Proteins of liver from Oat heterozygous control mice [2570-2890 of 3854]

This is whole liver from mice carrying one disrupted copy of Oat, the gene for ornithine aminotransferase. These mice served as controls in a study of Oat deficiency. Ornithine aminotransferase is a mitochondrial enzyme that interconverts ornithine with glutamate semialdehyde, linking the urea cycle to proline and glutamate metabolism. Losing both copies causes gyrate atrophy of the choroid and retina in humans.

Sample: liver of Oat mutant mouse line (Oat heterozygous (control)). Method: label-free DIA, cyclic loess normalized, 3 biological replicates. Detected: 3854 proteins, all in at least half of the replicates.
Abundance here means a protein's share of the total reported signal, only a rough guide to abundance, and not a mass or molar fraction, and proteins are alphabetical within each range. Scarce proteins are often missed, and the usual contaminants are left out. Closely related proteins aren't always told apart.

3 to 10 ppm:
symbol	accession	name
Abca8b	Q8K440	ABC-type organic anion transporter ABCA8B
Abcb10	Q9JI39	ATP-binding cassette sub-family B member 10, mitochondrial
Abhd12	Q99LR1	Lysophosphatidylserine lipase ABHD12
Abi1	Q8CBW3	Abl interactor 1
Acad12	D3Z7X0	Acyl-Coenzyme A dehydrogenase family, member 12
Actl6a	Q9Z2N8	Actin-like protein 6A
Adprh	P54923	ADP-ribosylhydrolase ARH1
Agk	Q9ESW4	Acylglycerol kinase, mitochondrial
Akr1c20	Q8VC77	Akr1c20 protein
Akt2	Q60823	RAC-beta serine/threonine-protein kinase
Als2	Q920R0	Alsin
Amfr	Q9R049	E3 ubiquitin-protein ligase AMFR
Amy2a5	P00688	Pancreatic alpha-amylase 2a5
Aoc3	O70423	Amine oxidase [copper-containing] 3
Aox1	O54754	Aldehyde oxidase 1
Ap3m1	Q9JKC8	AP-3 complex subunit mu-1
Araf	P04627	Serine/threonine-protein kinase A-Raf
Arf5	P84084	ADP-ribosylation factor 5
Arfgef1	G3X9K3	Brefeldin A-inhibited guanine nucleotide-exchange protein 1
Arfgef2	A2A5R2	Brefeldin A-inhibited guanine nucleotide-exchange protein 2
Arg2	O08691	Arginase-2, mitochondrial
Arl8a	Q8VEH3	ADP-ribosylation factor-like protein 8A
Armc1	Q9D7A8	Armadillo repeat-containing protein 1
Armc2	Q3URY6	Armadillo repeat-containing protein 2
Asgr2	P24721	Asialoglycoprotein receptor 2
Aspn	Q99MQ4	Asporin
Atxn2l	Q7TQH0	Ataxin-2-like protein
Azgp1	Q64726	Zinc-alpha-2-glycoprotein
Bax	Q07813	Apoptosis regulator BAX
Bbs1	Q3V3N7	BBSome complex member BBS1
Bcat1	P24288	Branched-chain-amino-acid aminotransferase, cytosolic
Bin1	O08539	Myc box-dependent-interacting protein 1
Bles03	Q8VD62	UPF0696 protein C11orf68 homolog
Cadm1	Q8R5M8	Cell adhesion molecule 1
Capg	P24452	Macrophage-capping protein
Casp7	P97864	Caspase-7
Ccdc51	Q3URS9	Mitochondrial potassium channel
Cd36	Q08857	Platelet glycoprotein 4
Cdc123	Q8CII2	Translation initiation factor eIF2 assembly protein
Cdc42ep1	Q91W92	Cdc42 effector protein 1
Cdkn2aip	Q8BI72	CDKN2A-interacting protein
Cds2	Q99L43	Phosphatidate cytidylyltransferase 2
Cel	Q64285	Bile salt-activated lipase
Cfdp1	O88271	Craniofacial development protein 1
Chmp4b	Q9D8B3	Charged multivesicular body protein 4b
Cirbp	P60824	Cold-inducible RNA-binding protein
Cisd2	Q9CQB5	CDGSH iron-sulfur domain-containing protein 2
Clasp2	Q8BRT1	CLIP-associating protein 2
Clca1	Q9D7Z6	Calcium-activated chloride channel regulator 1
Clec3b	P43025	Tetranectin
Clic6	Q8BHB9	Chloride intracellular channel protein 6
Clptm1l	Q8BXA5	Lipid scramblase CLPTM1L
Clu	Q06890	Clusterin
Cnp	P16330	2',3'-cyclic-nucleotide 3'-phosphodiesterase
Col18a1	P39061	Collagen alpha-1(XVIII) chain
Comtd1	Q8BIG7	Catechol O-methyltransferase domain-containing protein 1
Cops3	O88543	COP9 signalosome complex subunit 3
Cops7b	Q8BV13	COP9 signalosome complex subunit 7b
Cpt1b	Q924X2	Carnitine O-palmitoyltransferase 1, muscle isoform
Crkl	P47941	Crk-like protein
Cryba1	P02525	Beta-crystallin A1
Cryba2	Q9JJV1	Beta-crystallin A2
Csk	P41241	Tyrosine-protein kinase CSK
Cstf2t	Q8C7E9	Cleavage stimulation factor subunit 2 tau variant
Cstf3	Q99LI7	Cleavage stimulation factor subunit 3
Ctbp2	P56546	C-terminal-binding protein 2
Ctnnbl1	Q9CWL8	Beta-catenin-like protein 1
Cul2	Q9D4H8	Cullin-2
Dag1	Q62165	Dystroglycan 1
Dctn3	Q9Z0Y1	Dynactin subunit 3
Ddx42	Q810A7	ATP-dependent RNA helicase DDX42
Dhrs3	O88876	Short-chain dehydrogenase/reductase 3
Dmxl2	Q8BPN8	DmX-like protein 2
Dnajc16	Q80TN4	DnaJ homolog subfamily C member 16
Eef1e1	Q9D1M4	Eukaryotic translation elongation factor 1 epsilon-1
Elp3	Q9CZX0	Elongator complex protein 3
Emc8	O70378	ER membrane protein complex subunit 8
Eps8l3	Q91WL0	Epidermal growth factor receptor kinase substrate 8-like protein 3
Epx	P49290	Eosinophil peroxidase
Erc1	Q99MI1	ELKS/Rab6-interacting/CAST family member 1
Etnppl	Q8BWU8	Ethanolamine-phosphate phospho-lyase
Exoc2	Q9D4H1	Exocyst complex component 2
Fam114a2	Q8VE88	Protein FAM114A2
Fip1l1	Q9D824	Pre-mRNA 3'-end-processing factor FIP1
Fmo4	Q8VHG0	Dimethylaniline monooxygenase [N-oxide-forming] 4
Fndc3a	Q8BX90	Fibronectin type-III domain-containing protein 3A
Fnta	Q61239	Protein farnesyltransferase/geranylgeranyltransferase type-1 subunit alpha
Fubp3	Q3TIX6	Far upstream element (FUSE)-binding protein 3
G6pc1	P35576	Glucose-6-phosphatase catalytic subunit 1
Gbp3	Q61107	Guanylate-binding protein 3
Ghdc	Q99J23	GH3 domain-containing protein
Gid8	Q9D7M1	Glucose-induced degradation protein 8 homolog
Gipc2	Q9Z2H7	PDZ domain-containing protein GIPC2
Glmn	Q8BZM1	Glomulin
Gm7298	A0A0N4SVU1	Predicted gene 7298
Gnaz	O70443	Guanine nucleotide-binding protein G(z) subunit alpha
Gpld1	O70362	Phosphatidylinositol-glycan-specific phospholipase D
Gpr89	Q8BS95	Golgi pH regulator
Gripap1	Q8VD04	GRIP1-associated protein 1
Grsf1	Q8C5Q4	G-rich sequence factor 1
Gtf2f1	Q3THK3	General transcription factor IIF subunit 1
Gtf3c4	Q8BMQ2	General transcription factor 3C polypeptide 4
Gtpbp1	O08582	GTP-binding protein 1
H2-Ab1	P01921	H-2 class II histocompatibility antigen, A-D beta chain
Hars2	Q99KK9	Histidine--tRNA ligase, mitochondrial
Hbs1l	Q69ZS7	HBS1-like protein
Hccs	P53702	Holocytochrome c-type synthase
Hdgfl3	Q9JMG7	Hepatoma-derived growth factor-related protein 3
Hectd1	Q69ZR2	E3 ubiquitin-protein ligase HECTD1
Hectd3	Q3U487	E3 ubiquitin-protein ligase HECTD3
Herc4	Q6PAV2	Probable E3 ubiquitin-protein ligase HERC4
Hint3	Q9CPS6	Adenosine 5'-monophosphoramidase HINT3
Hk3	Q3TRM8	Hexokinase-3
Hnrnph3	D3Z3N4	Heterogeneous nuclear ribonucleoprotein H3
Hook1	Q8BIL5	Protein Hook homolog 1
Hook3	Q8BUK6	Protein Hook homolog 3
Hp	Q61646	Haptoglobin
Hs1bp3	Q3TC93	HCLS1-binding protein 3
Ilk	O55222	Scaffold protein ILK
Ilvbl	Q8BU33	2-hydroxyacyl-CoA lyase 2
Impg2	Q80XH2	Interphotoreceptor matrix proteoglycan 2
Inf2	Q0GNC1	Inverted formin-2
Isca2	Q9DCB8	Iron-sulfur cluster assembly 2 homolog, mitochondrial
Isoc2b	Q9DCC7	Isochorismatase domain-containing protein 2B
Itgb3	O54890	Integrin beta-3
Itm2b	O89051	Integral membrane protein 2B
Itpr1	P11881	Inositol 1,4,5-trisphosphate-gated calcium channel ITPR1
Itpr2	Q9Z329	Inositol 1,4,5-trisphosphate-gated calcium channel ITPR2
Itprid2	Q922B9	Protein ITPRID2
Kcmf1	Q80UY2	E3 ubiquitin-protein ligase KCMF1
Kcnb1	Q03717	Potassium voltage-gated channel subfamily B member 1
Kdelr1	Q99JH8	ER lumen protein-retaining receptor 1
Kiaa0319l	Q8K135	Dyslexia-associated protein KIAA0319-like protein
Kiaa0513	Q8R0A7	Uncharacterized protein KIAA0513
Kpna2	P52293	Importin subunit alpha-1
Kpna3	O35344	Importin subunit alpha-4
Kpna4	O35343	Importin subunit alpha-3
Kpna6	O35345	Importin subunit alpha-7
Krt7	Q9DCV7	Keratin, type II cytoskeletal 7
Lgals3bp	Q07797	Galectin-3-binding protein
Lin7c	O88952	Protein lin-7 homolog C
Llgl2	Q3TJ91	LLGL scribble cell polarity complex component 2
Lrrc47	Q505F5	Leucine-rich repeat-containing protein 47
Lrrfip2	Q91WK0	Leucine-rich repeat flightless-interacting protein 2
Lxn	P70202	Latexin
Lypla2	Q9WTL7	Acyl-protein thioesterase 2
Lyz2	P08905	Lysozyme C-2
Lzic	Q8K3C3	Protein LZIC
Mapk9	Q9WTU6	Mitogen-activated protein kinase 9
Mcam	Q8R2Y2	Cell surface glycoprotein MUC18
Mdp1	Q9D967	Magnesium-dependent phosphatase 1
Metap2	O08663	Methionine aminopeptidase 2
Mgarp	Q8VI64	Protein MGARP
Mical1	Q8VDP3	[F-actin]-monooxygenase MICAL1
Micos13	Q8R404	MICOS complex subunit MIC13
Mif4gd	Q3UBZ5	MIF4G domain-containing protein
Miga2	Q8BK03	Mitoguardin 2
Mix23	Q8R3Q6	Protein MIX23
Mpdz	Q8VBX6	Multiple PDZ domain protein
Mrpl1	Q99N96	Large ribosomal subunit protein uL1m
Mrpl55	Q9CZ83	Large ribosomal subunit protein mL55
Mrps7	Q80X85	Small ribosomal subunit protein uS7m
Mtch1	Q791T5	Mitochondrial carrier homolog 1
Mtcl3	Q6NZL0	Microtubule cross-linking factor 3
Mtfr1l	Q9CWE0	Mitochondrial fission regulator 1-like
Mtus1	Q5HZI1	Microtubule-associated tumor suppressor 1 homolog
Myadm	O35682	Myeloid-associated differentiation marker
Mybpc1	A0A571BEN1	Myosin-binding protein C, slow-type
Myh1	Q5SX40	Myosin-1
Myh15	E9Q264	Myosin, heavy chain 15
Myh2	G3UW82	Myosin-2
Myo15b	I7HPW8	Myosin XVB
Naa15	Q80UM3	N-alpha-acetyltransferase 15, NatA auxiliary subunit
Nadsyn1	Q711T7	Glutamine-dependent NAD(+) synthetase
Nasp	Q99MD9	Nuclear autoantigenic sperm protein
Ncstn	P57716	Nicastrin
Ndufa7	Q9Z1P6	NADH dehydrogenase [ubiquinone] 1 alpha subcomplex subunit 7
Ndufaf1	Q9CWX2	Complex I intermediate-associated protein 30, mitochondrial
Nedd8	P29595	Ubiquitin-like protein NEDD8
Nefl	P08551	Neurofilament light polypeptide
Nek9	Q8K1R7	Serine/threonine-protein kinase Nek9
Nelfe	P19426	Negative elongation factor E
Nhlrc2	Q8BZW8	NHL repeat-containing protein 2
Nhp2	Q9CRB2	H/ACA ribonucleoprotein complex subunit 2
Nlrx1	Q3TL44	NLR family member X1
Nolc1	E9Q5C9	Nucleolar and coiled-body phosphoprotein 1
Nqo1	Q64669	NAD(P)H dehydrogenase [quinone] 1
Nt5c2	Q3V1L4	Cytosolic purine 5'-nucleotidase
Nudt12	Q9DCN1	NAD-capped RNA hydrolase NUDT12
Nup210	Q9QY81	Nuclear pore membrane glycoprotein 210
Nup62	Q63850	Nuclear pore glycoprotein p62
Ociad2	Q9D8W7	OCIA domain-containing protein 2
Odf2	A3KGV1	Outer dense fiber protein 2
Odr4	Q4PJX1	Protein odr-4 homolog
Ogt	Q8CGY8	UDP-N-acetylglucosamine--peptide N-acetylglucosaminyltransferase 110 kDa subunit
Opn1mw	O35599	Medium-wave-sensitive opsin 1
Osbpl8	B9EJ86	Oxysterol-binding protein-related protein 8
Padi2	Q08642	Protein-arginine deiminase type-2
Pank4	Q80YV4	4'-phosphopantetheine phosphatase
Papss1	Q60967	Bifunctional 3'-phosphoadenosine 5'-phosphosulfate synthase 1
Parl	Q5XJY4	Presenilin-associated rhomboid-like protein, mitochondrial
Parp1	P11103	Poly [ADP-ribose] polymerase 1
Parp4	E9PYK3	Protein mono-ADP-ribosyltransferase PARP4
Pdcd5	P56812	Programmed cell death protein 5
Pde12	Q3TIU4	2',5'-phosphodiesterase 12
Pdk2	Q9JK42	[Pyruvate dehydrogenase (acetyl-transferring)] kinase isozyme 2, mitochondrial
Pelo	Q80X73	Protein pelota homolog
Pex1	Q5BL07	Peroxisomal ATPase PEX1
Pex11a	Q9Z211	Peroxisomal membrane protein 11A
Pex6	Q99LC9	Peroxisomal ATPase PEX6
Pfkfb2	P70265	6-phosphofructo-2-kinase/fructose-2,6-bisphosphatase 2
Phf24	Q80TL4	PHD finger protein 24
Phgdh	Q61753	D-3-phosphoglycerate dehydrogenase
Phpt1	Q9DAK9	14 kDa phosphohistidine phosphatase
Pir	Q9D711	Pirin
Pitpnm1	O35954	Membrane-associated phosphatidylinositol transfer protein 1
Pml	Q60953	Protein PML
Ppat	Q8CIH9	Amidophosphoribosyltransferase
Ppih	Q9D868	Peptidyl-prolyl cis-trans isomerase H
Ppm1g	Q61074	Protein phosphatase 1G
Ppp1r12a	Q9DBR7	Protein phosphatase 1 regulatory subunit 12A
Ppp1r12b	Q8BG95	Protein phosphatase 1 regulatory subunit 12B
Ppp1r12c	Q3UMT1	Protein phosphatase 1 regulatory subunit 12C
Ppp2r5a	Q6PD03	Serine/threonine-protein phosphatase 2A 56 kDa regulatory subunit alpha isoform
Ppp5c	Q60676	Serine/threonine-protein phosphatase 5
Prkacb	P68181	cAMP-dependent protein kinase catalytic subunit beta
Prkar2b	P31324	cAMP-dependent protein kinase type II-beta regulatory subunit
Prpf4	Q9DAW6	U4/U6 small nuclear ribonucleoprotein Prp4
Prrc2a	Q7TSC1	Protein PRRC2A
Prune1	Q8BIW1	Exopolyphosphatase PRUNE1
Ptbp3	Q8BHD7	Polypyrimidine tract-binding protein 3
Ptgfrn	Q9WV91	Prostaglandin F2 receptor negative regulator
Ptgr1	Q91YR9	Prostaglandin reductase 1
Ptma	P26350	Prothymosin alpha
Ptprd	Q64487	Receptor-type tyrosine-protein phosphatase delta
Purb	O35295	Transcriptional regulator protein Pur-beta
Rab17	P35292	Ras-related protein Rab-17
Rab28	Q99KL7	Ras-related protein Rab-28
Rab4a	P56371	Ras-related protein Rab-4A
Rab4b	Q91ZR1	Ras-related protein Rab-4B
Rab5b	P61021	Ras-related protein Rab-5B
Rac2	Q05144	Ras-related C3 botulinum toxin substrate 2
Ralb	Q9JIW9	Ras-related protein Ral-B
Ranbp3	Q9CT10	Ran-binding protein 3
Rap2c	Q8BU31	Ras-related protein Rap-2c
Rars2	Q3U186	Probable arginine--tRNA ligase, mitochondrial
Rbbp7	Q60973	Histone-binding protein RBBP7
Rbks	Q8R1Q9	Ribokinase
Rbp2	Q08652	Retinol-binding protein 2
Rgs6	Q9Z2H2	Regulator of G-protein signaling 6
Rgs9bp	Q148R9	Regulator of G-protein signaling 9-binding protein
Rhoa	Q9QUI0	Transforming protein RhoA
Rhob	P62746	Rho-related GTP-binding protein RhoB
Rilp	Q5ND29	Rab-interacting lysosomal protein
Rom1	P32958	Rod outer segment membrane protein 1
Rpe65	Q91ZQ5	Retinoid isomerohydrolase
Sae1	Q9R1T2	SUMO-activating enzyme subunit 1
Scyl1	Q9EQC5	N-terminal kinase-like protein
Sf3b4	Q8QZY9	Splicing factor 3B subunit 4
Sh3bgrl3	Q91VW3	SH3 domain-binding glutamic acid-rich-like protein 3
Shroom1	Q5SX79	Protein Shroom1
Slc27a1	Q60714	Long-chain fatty acid transport protein 1
Slc33a1	Q99J27	Acetyl-coenzyme A transporter 1
Slc6a9	P28571	Sodium- and chloride-dependent glycine transporter 1
Smarca4	Q3TKT4	SWI/SNF-related matrix-associated actin-dependent regulator of chromatin subfamily A member 4
Smarcc2	Q6PDG5	SWI/SNF complex subunit SMARCC2
Smchd1	Q6P5D8	Structural maintenance of chromosomes flexible hinge domain-containing protein 1
Snap29	Q9ERB0	Synaptosomal-associated protein 29
Snap91	Q61548	Clathrin coat assembly protein AP180
Snx12	O70493	Sorting nexin-12
Snx4	Q91YJ2	Sorting nexin-4
Spag7	Q7TNE3	Sperm-associated antigen 7
Spag9	Q58A65	C-Jun-amino-terminal kinase-interacting protein 4
Sqle	P52019	Squalene monooxygenase
Srrt	Q99MR6	Serrate RNA effector molecule homolog
Srsf11	E9Q6E5	Serine and arginine-rich-splicing factor 11
St3gal4	Q91Y74	CMP-N-acetylneuraminate-beta-galactosamide-alpha-2,3-sialyltransferase 4
Stk24	Q99KH8	Serine/threonine-protein kinase 24
Stk38	Q91VJ4	Serine/threonine-protein kinase 38
Sugt1	Q9CX34	Protein SGT1 homolog
Sult1c1	Q80VR3	Sulfotransferase 1C1
Svil	Q8K4L3	Supervillin
Syap1	Q9D5V6	Synapse-associated protein 1
Syn2	Q64332	Synapsin-2
Syp	Q62277	Synaptophysin
Sypl1	O09117	Synaptophysin-like protein 1
Tap1	P21958	Antigen peptide transporter 1
Tap2	P36371	Antigen peptide transporter 2
Tdrd7	Q8K1H1	Tudor domain-containing protein 7
Tigar	Q8BZA9	Fructose-2,6-bisphosphatase TIGAR
Timmdc1	Q8BUY5	Complex I assembly factor TIMMDC1, mitochondrial
Tmem11	Q8BK08	Transmembrane protein 11, mitochondrial
Tmem43	Q9DBS1	Transmembrane protein 43
Tmx3	Q8BXZ1	Protein disulfide-isomerase TMX3
Tnc	Q80YX1	Tenascin
Tnnt3	Q9QZ47	Troponin T, fast skeletal muscle
Top1	Q04750	DNA topoisomerase 1
Top2b	Q64511	DNA topoisomerase 2-beta
Tra2a	Q6PFR5	Transformer-2 protein homolog alpha
Trabd	Q99JY4	TraB domain-containing protein
Trappc8	A0A286YCX6	Trafficking protein particle complex 8
Tspo	P50637	Translocator protein
Ttyh1	Q9D3A9	Protein tweety homolog 1
Uap1l1	Q3TW96	UDP-N-acetylhexosamine pyrophosphorylase-like protein 1
Uba6	Q8C7R4	Ubiquitin-like modifier-activating enzyme 6
Ugt1a7	Q6ZQM8	UDP-glucuronosyltransferase 1A7
Ush1c	Q9ES64	Harmonin
Usp39	Q3TIX9	Ubiquitin carboxyl-terminal hydrolase 39
Usp47	Q8BY87	Ubiquitin carboxyl-terminal hydrolase 47
Vav2	Q60992	Guanine nucleotide exchange factor VAV2
Vbp1	P61759	Prefoldin subunit 3
Vsnl1	P62761	Visinin-like protein 1
Wapl	Q65Z40	Wings apart-like protein homolog
Washc2	Q6PGL7	WASH complex subunit 2
Wfs1	P56695	Wolframin
Xpnpep3	B7ZMP1	Xaa-Pro aminopeptidase 3
Xpo5	Q924C1	Exportin-5
Ykt6	Q9CQW1	Synaptobrevin homolog YKT6
Zc3h15	Q3TIV5	Zinc finger CCCH domain-containing protein 15
Zfr	O88532	Zinc finger RNA-binding protein
Zfyve26	Q5DU37	Zinc finger FYVE domain-containing protein 26